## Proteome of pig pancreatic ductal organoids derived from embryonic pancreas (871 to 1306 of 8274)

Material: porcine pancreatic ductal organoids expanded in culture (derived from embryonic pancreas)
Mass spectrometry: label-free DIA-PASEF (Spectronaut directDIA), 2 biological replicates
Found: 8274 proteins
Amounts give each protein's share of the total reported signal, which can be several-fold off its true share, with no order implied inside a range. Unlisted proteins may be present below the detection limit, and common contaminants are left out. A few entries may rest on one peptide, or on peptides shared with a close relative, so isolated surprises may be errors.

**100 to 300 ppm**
ATP binding cassette subfamily E member 1 (ABCE1); ATP-binding cassette sub-family F member 1 (ABCF1); Apoptotic chromatin condensation inducer 1 (ACIN1); Acyl-CoA thioesterase 6 (ACOT6); Acyl-CoA thioesterase 7 (ACOT7); Acyl-CoA thioesterase 9 (ACOT9); Medium-chain acyl-CoA ligase ACSF2, mitochondrial (ACSF2); long-chain-fatty-acid--CoA ligase (ACSL3); S-(hydroxymethyl)glutathione dehydrogenase (ADH5); Adenosine kinase (ADK); Adenylosuccinate synthetase isozyme 2 (ADSS2); AFG3 like matrix AAA peptidase subunit 2 (AFG3L2); Activator of HSP90 ATPase activity 1 (AHSA1); AH receptor-interacting protein (AIP); GTP:AMP phosphotransferase AK3, mitochondrial (AK3); Multifunctional fusion protein (ALDH4A1); aldehyde dehydrogenase (NAD(+)) (ALDH7A1); Ankyrin repeat and sterile alpha motif domain containing 1B (ANKS1B); Annexin (ANXA13); AP-1 complex subunit gamma (AP1G1); AP-1 complex subunit mu-2 (AP1M2); AP-2 complex subunit mu (AP2M1); AP-3 complex subunit beta (AP3B1); Apolipoprotein B mRNA editing enzyme catalytic subunit 2 (APOBEC2); PRA1 family protein 3 (ARL6IP5).
Armadillo repeat containing 10 (ARMC10); Actin related protein 2/3 complex subunit 1B (ARPC1B); Actin-related protein 2/3 complex subunit 5 (ARPC5L); ceramidase (ASAH1); Aspartate beta-hydroxylase (ASPH); Isoaspartyl peptidase/L-asparaginase (ASRGL1); Atlastin GTPase 3 (ATL3); Sodium/potassium-transporting ATPase subunit beta (ATP1B3); Plasma membrane calcium-transporting ATPase 1 (ATP2B1); Calcium-transporting ATPase (ATP2C1); ATP synthase F1 subunit epsilon (ATP5F1E); ATPase inhibitor, mitochondrial (ATP5IF1); V-type proton ATPase subunit C (ATP6V1C1); Large proline-rich protein BAG6 (BAG6); Trans-1,2-dihydrobenzene-1,2-diol dehydrogenase (BAX); Bromodomain adjacent to zinc finger domain 2A (BAZ2A); BRI3 binding protein (BRI3BP); Transcription factor BTF3 (BTF3); Transcription factor BTF3 (BTF3L4); Mitotic checkpoint protein BUB3 (BUB3); Adenylyl cyclase-associated protein 1 (CAP1); Calpain 5 (CAPN5); F-actin-capping protein subunit alpha-2 (CAPZA2); Caspase-6 (CASP6); Catalase (CAT).
DBC1/CARP1 catalytically inactive NUDIX hydrolase domain-containing protein (CCAR2); Coiled-coil domain containing 186 (CCDC186); T-complex protein 1 subunit gamma (CCT3); Tetraspanin (CD151); CD44 antigen (CD44); Cell division cycle 5 like (CDC5L); Cadherin-1 (CDH1); CDP-diacylglycerol--inositol 3-phosphatidyltransferase (CDIPT); CDV3 homolog (CDV3); Ceramide synthase 2 (CERS2); DNA helicase (CHD4); Calcineurin B homologous protein 1 (CHP1); Anamorsin (CIAPIN1); CDGSH iron-sulfur domain-containing protein 2 (CISD1); CDGSH iron-sulfur domain-containing protein 2 (CISD2); Chloride intracellular channel protein (CLIC4); Clathrin interactor 1 (CLINT1); ATP-dependent Clp protease proteolytic subunit (CLPP); Calponin (CNN3); Cytochrome c oxidase assembly factor 3 (COA3); Catechol O-methyltransferase (COMT); Coatomer subunit gamma (COPG1); Coatomer subunit gamma (COPG2); COP9 signalosome complex subunit 4 (COPS4); Carboxypeptidase D (CPD).
RNA-binding protein 12 (CPNE1); Copine 8 (CPNE8); Cysteine-rich intestinal protein 1 (CRIP1); CRK like proto-onco, adaptor protein (CRKL); Cold shock domain containing E1 (CSDE1); non-specific serine/threonine protein kinase (CSNK2A1); Cysteine and glycine-rich protein 1 (CSRP1); Cleavage stimulation factor subunit 2 (CSTF2); Dipeptidyl peptidase 1 (CTSC); Pro-cathepsin H (CTSH); CutA divalent cation tolerance homolog (CUTA); Lanosterol 14-alpha demethylase (CYP51A1); CYFIP related Rac1 interactor B (CYRIB); DAZ associated protein 1 (DAZAP1); Drebrin like (DBNL); m7GpppX diphosphatase (DCPS); DDRGK domain-containing protein 1 (DDRGK1); Spliceosome RNA helicase DDX39B (DDX39B); RNA helicase (DDX6); DEK proto-oncogene (DEK); Density-regulated protein (DENR); Dihydrofolate reductase (DHFR); Dehydrogenase/reductase 1 (DHRS1); Dehydrogenase/reductase 11 (DHRS11); Dehydrogenase/reductase 7 (DHRS7).
RNA helicase (DHX15); ATP-dependent RNA helicase DHX29 (DHX29); Direct IAP-binding protein with low pI (DIABLO); Uncharacterized protein (DKC1); DnaJ homolog subfamily A member 1 (DNAJA1); DnaJ heat shock protein family (Hsp40) member B1 (DNAJB1); DnaJ homolog subfamily B member 11 (DNAJB11); DnaJ heat shock protein family (Hsp40) member C7 (DNAJC7); dynamin GTPase (DNM2); Dolichol-phosphate mannosyltransferase subunit 1 (DPM1); Dipeptidyl peptidase 3 (DPP3); Dihydropyrimidinase-related protein 2 (DPYSL2); Protein Dr1 (DR1); Developmentally-regulated GTP-binding protein 1 (DRG1); Desmoglein 2 (DSG2); Ethylmalonyl-CoA decarboxylase (ECHDC1); Enoyl-CoA delta isomerase 1, mitochondrial (ECI1); Eukaryotic translation initiation factor 1b (EIF1B); Serine-threonine kinase receptor-associated protein (EIF3I); Eukaryotic translation initiation factor 3 subunit J (EIF3J); Eukaryotic translation initiation factor 3 subunit M (EIF3M); Eukaryotic translation initiation factor 4B (EIF4B); Eukaryotic translation initiation factor 4 gamma 2 (EIF4G2); Elongin B (ELOB); Elongin-C (ELOC).
EMAP like 2 (EML2); EMAP like 4 (EML4); Epoxide hydrolase 1 (EPHX1); Epidermal growth factor receptor pathway substrate 15 (EPS15); EPS8 like 2 (EPS8L2); Aminopeptidase (ERAP1); Erlin (ERLIN2); Protein FAM162A (FAM162A); Family with sequence similarity 219 member A (FAM219A); Family with sequence similarity 98 member B (FAM98B); phenylalanine--tRNA ligase (FARSA); FERM domain containing kindlin 1 (FERMT1); Mitochondrial fission 1 protein (FIS1); peptidylprolyl isomerase (FKBP1A); peptidylprolyl isomerase (FKBP5); peptidylprolyl isomerase (FKBP9); FLII actin remodeling protein (FLII); Alpha-(1,6)-fucosyltransferase (FUT8); FMR1 autosomal homolog 2 (FXR2); G3BP stress granule assembly factor 2 (G3BP2); UDP-glucose 4-epimerase (GALE); Galactokinase 1 (GALK1); Galactose mutarotase (GALM); Polypeptide N-acetylgalactosaminyltransferase (GALNT2); H/ACA ribonucleoprotein complex subunit (GAR1).
GCN1 activator of EIF2AK4 (GCN1); GDP-L-fucose synthase (GFUS); Growth hormone-inducible transmembrane protein (GHITM); Gap junction alpha-1 protein (GJA1); glutaminase (GLS); Ganglioside GM2 activator (GM2A); Guanine nucleotide-binding protein subunit alpha-11 (GNA11); Guanine nucleotide-binding protein G(i) subunit alpha-3 (GNAI3); Guanine nucleotide-binding protein G(s) subunit alpha (GNAS); N-acetylglucosamine-6-sulfatase (GNS); Golgi reassembly stacking protein 2 (GORASP2); Aspartate aminotransferase, cytoplasmic (GOT1); Glycerol-3-phosphate dehydrogenase (GPD2); G protein pathway suppressor 1 (GPS1); Eukaryotic peptide chain release factor GTP-binding subunit (GSPT1); G1 to S phase transition 2 (GSPT2); General transcription factor II-I isoform 1 (GTF2I); Beta-glucuronidase (GUSB); Histone H2A/H2B/H3 domain-containing protein (H3C1); Histidine triad nucleotide binding protein 2 (HINT2); Hexokinase-2 (HK2); Histocompatibility minor 13 (HM13); Hydroxymethylglutaryl-CoA synthase (HMGCS1); Non-histone chromosomal protein HMG-17 (HMGN2); Heterogeneous nuclear ribonucleoprotein H2 (HNRNPH2).
Heterogeneous nuclear ribonucleoprotein L like (HNRNPLL); Hypoxanthine-guanine phosphoribosyltransferase (HPRT1); Hydroxysteroid 17-beta dehydrogenase 4 (HSD17B4); Hydroxysteroid dehydrogenase-like protein 2 (HSDL2); Heat shock 70 kDa protein 4 (HSPA4); Heat shock protein family B (small) member 3 (HSPB3); Heat shock protein family H (Hsp110) member 1 (HSPH1); Oxidoreductase HTATIP2 (HTATIP2); HECT-type E3 ubiquitin transferase (HUWE1); isopentenyl-diphosphate Delta-isomerase (IDI1); Insulin-like growth factor 2 mRNA-binding protein 1 (IGF2BP1); Insulin-like growth factor 2 mRNA-binding protein 3 (IGF2BP3); Importin 4 (IPO4); Importin 7 (IPO7); IST1 homolog (IST1); Inositol-3-phosphate synthase 1 (ISYNA1); Integrin subunit alpha 2 (ITGA2); Inositol 1,4,5-trisphosphate receptor (ITPR3); Kinesin-like protein (KIF5C); Importin subunit alpha (KPNA3); Ribosome receptor lysine/proline rich domain-containing protein (KTN1); Lysosome-associated membrane glycoprotein 2-like luminal domain-containing protein (LAMP2); La ribonucleoprotein 1, translational regulator (LARP1); Delta(14)-sterol reductase LBR (LBR); Mitochondrial proton/calcium exchanger protein (LETM1).
Galectin (LGALS9); Lamin tail domain containing 1 (LMNTD1); Leucine-rich repeat-containing protein 40 (LRRC40); U6 snRNA-associated Sm-like protein LSm2 (LSM2); LSM6 homolog, U6 small nuclear RNA and mRNA degradation associated (LSM6); Terpene cyclase/mutase family member (LSS); Ly1 antibody reactive (LYAR); MAGE family member L2 (MAGEL2); Mesencephalic astrocyte derived neurotrophic factor (MANF); Mitogen-activated protein kinase (MAPK3); S-adenosylmethionine synthase (MAT2A); Methionine adenosyltransferase 2 subunit beta (MAT2B); Calcium uniporter protein (MCU); Protein MEMO1 (MEMO1); LRP chaperone MESD (MESD); Microsomal glutathione S-transferase 1 (MGST1); MICOS complex subunit MIC13 (MICOS13); MOB kinase activator 1A (MOB1A); Mannosyl-oligosaccharide glucosidase (MOGS); RNA helicase (MOV10); Moesin (MSN); Metastasis associated 1 family member 2 (MTA2); Metadherin (MTDH); formate--tetrahydrofolate ligase (MTHFD1L); Myotrophin (MTPN).
MAX interactor 1, dimerization protein (MXI1); Myeloid derived growth factor (MYDGF); N-alpha-acetyltransferase 50 (NAA50); Nicotinamide phosphoribosyltransferase (NAMPT); NSF attachment protein alpha (NAPA); Nuclear cap binding protein subunit 1 (NCBP1); Nck-associated protein 1 (NCKAP1); BOS complex subunit NCLN (NCLN); Protein NDRG2 (NDRG2); NADH dehydrogenase [ubiquinone] 1 alpha subcomplex subunit 13 (NDUFA13); NADH dehydrogenase [ubiquinone] 1 alpha subcomplex subunit 2 (NDUFA2); NADH dehydrogenase [ubiquinone] 1 alpha subcomplex subunit 5 (NDUFA5); Acyl carrier protein (NDUFAB1); NADH dehydrogenase [ubiquinone] 1 beta subcomplex subunit 11, mitochondrial (NDUFB11); NADH dehydrogenase [ubiquinone] 1 beta subcomplex subunit 4 (NDUFB4); NADH dehydrogenase [ubiquinone] 1 subunit C2 (NDUFC2); NADH dehydrogenase [ubiquinone] iron-sulfur protein 2, mitochondrial (NDUFS2); NADH dehydrogenase [ubiquinone] iron-sulfur protein 3, mitochondrial (NDUFS3); NADH dehydrogenase [ubiquinone] flavoprotein 1, mitochondrial (NDUFV1); NADH:ubiquinone oxidoreductase subunit V3 (NDUFV3); Glycylpeptide N-tetradecanoyltransferase (NMT1); Uncharacterized protein (NOP2); Nucleolar protein 56 (NOP56); Nucleophosmin/nucleoplasmin 3 (NPM3); NAD(P) dependent steroid dehydrogenase-like (NSDHL).
5', 3'-nucleotidase, cytosolic (NT5C); 5'-nucleotidase domain containing 1 (NT5DC1); Nucleobindin-1 (NUCB1); Nuclear casein kinase and cyclin dependent kinase substrate 1 (NUCKS1); Nudix hydrolase 5 (NUDT5); Nuclear mitotic apparatus protein 1 (NUMA1); Nucleoporin 210 (NUP210); ornithine aminotransferase (OAT); Serine/threonine-protein kinase OSR1 (OXSR1); procollagen-proline 4-dioxygenase (P4HA2); Uncharacterized protein (PABPN1); Platelet-activating factor acetylhydrolase IB subunit alpha (PAFAH1B1); 1-alkyl-2-acetylglycerophosphocholine esterase (PAFAH1B3); non-specific serine/threonine protein kinase (PAK1); Poly [ADP-ribose] polymerase (PARP1); Protein-L-isoaspartate(D-aspartate) O-methyltransferase (PCMT1); Programmed cell death 10 (PDCD10); Programmed cell death 6 (PDCD6); Dihydrolipoamide acetyltransferase component of pyruvate dehydrogenase complex (PDHX); Pyridoxal kinase (PDXK); Peptidase D (PEPD); Prefoldin subunit 1 (PFDN1); Prefoldin subunit 5 (PFDN5); 6-phosphogluconolactonase (PGLS); PHD finger protein 5A (PHF5A).
5'-3' exonuclease PLD3 (PLD3); Plasminogen receptor with a C-terminal lysine (PLGRKT); Perilipin-3 (PLIN3); Plastin 1 (PLS1); Mitochondrial-processing peptidase subunit beta (PMPCB); NADPH--cytochrome P450 reductase (POR); inorganic diphosphatase (PPA2); peptidylprolyl isomerase (PPIH); Protein phosphatase 1G (PPM1G); Serine/threonine-protein phosphatase PP1-beta catalytic subunit (PPP1CB); Serine/threonine-protein phosphatase 2A 55 kDa regulatory subunit B alpha isoform (PPP2R2A); Serine/threonine-protein phosphatase (PPP3CA); Serine/threonine-protein phosphatase (PPP3CB); Prolyl endopeptidase (PREP); Pre-mRNA processing factor 40 homolog A (PRPF40A); Pre-mRNA processing factor 8 (PRPF8); Ribose-phosphate pyrophosphokinase 2 (PRPS2); Proteasome subunit alpha type-7 (PSMA7); Proteasome subunit beta (PSMB5); 26S proteasome non-ATPase regulatory subunit 12 (PSMD12); 26S proteasome non-ATPase regulatory subunit 4 (PSMD4); Protein tyrosine kinase 7 (inactive) (PTK7); Parathymosin (PTMS); Pyrroline-5-carboxylate reductase (PYCR2); Pyrroline-5-carboxylate reductase (PYCR3).
glutamine--tRNA ligase (QARS1); Dihydropteridine reductase (QDPR); RAB6A, member RAS oncogene family (RAB6A); Ras-related C3 botulinum toxin substrate 1 (RAC1); Cell cycle checkpoint protein RAD17 isoform 2 (RAD17); Ras-related protein Ral-B (RALB); Ran GTPase activating protein 1 (RANGAP1); RNA binding motif protein 14 (RBM14); Protein arginine N-methyltransferase 5 (RBM23); RNA binding motif protein 25 (RBM25); RNA-binding protein 4B (RBM4B); Regulator of chromosome condensation 1 (RCC1); Regulator of chromosome condensation 2 (RCC2); Reticulocalbin-1 (RCN1); NADP-retinol dehydrogenase (RDH11); All-trans-retinol 13,14-reductase (RETSAT); Regulator of G protein signaling 22 (RGS22); 2-iminobutanoate/2-iminopropanoate deaminase (RIDA); RNA-binding protein with serine-rich domain 1 (RNPS1); Replication protein A3 (RPA3); Large ribosomal subunit protein eL42 (RPL36A); Ras-related protein R-Ras2 (RRAS2); Ribosome biogenesis regulatory protein (RRS1); Ras suppressor protein 1 (RSU1); Protein S100 (S100A8).
SUMO1 activating enzyme subunit 1 (SAE1); Scaffold attachment factor B2 (SAFB2); Histone deacetylase complex subunit SAP18 (SAP18); Small COPII coat GTPase SAR1A (SAR1A); Sec1 family domain containing 1 (SCFD1); Scribble planar cell polarity protein (SCRIB); Protein SEC13 homolog (SEC13); Vesicle-trafficking protein SEC22b (SEC22B); SEC24 homolog C, COPII coat complex component (SEC24C); Protein transport protein Sec31A (SEC31A); SEC61 translocon subunit beta (SEC61B); Septin-8 (SEPTIN8); Serpin family B member 2 (SERPINB2); Serpin H1 (SERPINH1); Splicing factor 1 (SF1); Splicing factor 3B subunit 6 (SF3B6); Vesicle transport protein (SFT2D2); Small glutamine rich tetratricopeptide repeat co-chaperone alpha (SGTA); SH3 domain containing 21 (SH3D21); Serine hydroxymethyltransferase (SHMT2); Solute carrier family 12 member 2 (SLC12A2); Monocarboxylate transporter 1 (SLC16A1); Amino acid transporter (SLC1A5); Mitochondrial 2-oxoglutarate/malate carrier protein (SLC25A11); Solute carrier family 25 member 13 (SLC25A13).
Anion exchange protein (SLC4A5); non-specific serine/threonine protein kinase (SLK); SWI/SNF related, matrix associated, actin dependent regulator of chromatin, subfamily a, member 5 (SMARCA5); SWI/SNF related, matrix associated, actin dependent regulator of chromatin subfamily c member 1 (SMARCC1); Small nuclear ribonucleoprotein polypeptide B2 (SNRPB2); Sorting nexin-1 (SNX1); Sorting nexin (SNX6); SON DNA and RNA binding protein (SON); Serine palmitoyltransferase 1 (SPTLC1); Sorcin (SRI); Spermidine synthase (SRM); Signal recognition particle subunit SRP68 (SRP68); Signal recognition particle receptor subunit beta (SRPRB); Arsenite-resistance protein 2 (SRRT); Serine and arginine rich splicing factor 5 (SRSF5); Translocon-associated protein subunit gamma (SSR3); Stromal interaction molecule 1 (STIM1); non-specific serine/threonine protein kinase (STK24); STIP1 homology and U-box containing protein 1 (STUB1); Syntaxin-7 (STX7); Small ubiquitin-related modifier 1 (SUMO1); FACT complex subunit (SUPT16H); Tapasin (TAPBP); Trans-2,3-enoyl-CoA reductase (TECR); Transcription factor A, mitochondrial (TFAM).
Thimet oligopeptidase (THOP1); Mitochondrial import inner membrane translocase subunit TIM50 (TIMM50); Tight junction protein 1 (TJP1); Triokinase/FMN cyclase (TKFC); Transmembrane 9 superfamily member (TM9SF2); Transmembrane 9 superfamily member (TM9SF4); Translation machinery-associated protein 7 (TMA7); Transmembrane emp24 domain trafficking protein 2 (TMED2); Transmembrane protein 205 (TMEM205); Transmembrane protein 43 (TMEM43); Tropomodulin 2 (TMOD2); Thymosin beta (TMSB15B); Protein disulfide-isomerase TMX3 isoform 1 (TMX3); TNFAIP3 interacting protein 3 (TNIP3); Transportin 1 (TNPO1); Transportin 3 (TNPO3); Translocase of outer mitochondrial membrane 70 (TOMM70); DNA topoisomerase I (TOP1); DNA topoisomerase 2-alpha (TOP2A); DNA topoisomerase 2 (TOP2B); Torsin-1A-interacting protein 1 (TOR1AIP1); Tripeptidyl-peptidase 2 (TPP2); Nucleoprotein TPR (TPR); Trafficking protein particle complex subunit (TRAPPC3); Elongation factor Ts, mitochondrial (TSFM).
Translin (TSN); Thiosulfate sulfurtransferase like domain containing 1 (TSTD1); Twinfilin-1 (TWF1); Twinfilin actin binding protein 2 (TWF2); Thioredoxin like 1 (TXNL1); Thymidylate synthase (TYMS); Ubiquitin associated protein 2 like (UBAP2L); Ubiquitin-conjugating enzyme E2 D2 (UBE2D2); Ubiquitin conjugating enzyme E2 K (UBE2K); Ubiquitin conjugating enzyme E2 M (UBE2M); Ubiquilin 1 (UBQLN1); Ubiquilin 4 (UBQLN4); Ubiquitin carboxyl-terminal hydrolase isozyme L5 (UCHL5); Ubiquitin recognition factor in ER associated degradation 1 (UFD1); E3 UFM1-protein ligase 1 (UFL1); UDP-glucose 6-dehydrogenase (UGDH); UTP--glucose-1-phosphate uridylyltransferase (UGP2); short-chain acyl-CoA dehydrogenase (UNC119B); Unc-45 myosin chaperone A (UNC45A); Complex III subunit 9 (UQCR10); Cytochrome b-c1 complex subunit 7 (UQCRB); Ubiquinol-cytochrome c reductase core protein 2 (UQCRC2); Ubiquinol-cytochrome c reductase, Rieske iron-sulfur polypeptide 1 (UQCRFS1); General vesicular transport factor p115 (USO1); Utrophin (UTRN).
Vesicle-associated membrane protein 2 (VAMP2); Vasodilator stimulated phosphoprotein (VASP); VHL binding protein 1 (VBP1); Non-selective voltage-gated ion channel VDAC3 (VDAC3); Vacuolar protein sorting 4 homolog B (VPS4B); Methylosome protein WDR77 (WDR77); Y-box binding protein 2 (YBX2); Zinc finger CCHC domain-containing protein 8 (ZCCHC8); Zinc finger RNA-binding protein (ZFR); Zinc finger protein 207 (ZNF207); Zyxin (ZYX).